## 18-HETE

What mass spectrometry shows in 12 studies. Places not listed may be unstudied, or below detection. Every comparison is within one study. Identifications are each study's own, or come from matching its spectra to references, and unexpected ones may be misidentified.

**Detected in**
• blood plasma (Homo sapiens); 5 studies
• blood serum (Mus musculus); 3 studies
• liver (Homo sapiens); 1 study
• blood serum (Homo sapiens); 1 study
• heart (Mus musculus); 1 study
• liver (Mus musculus); 1 study
• lung (Mus musculus); 1 study
• spleen (Mus musculus); 1 study
• blood plasma (Mus musculus); 1 study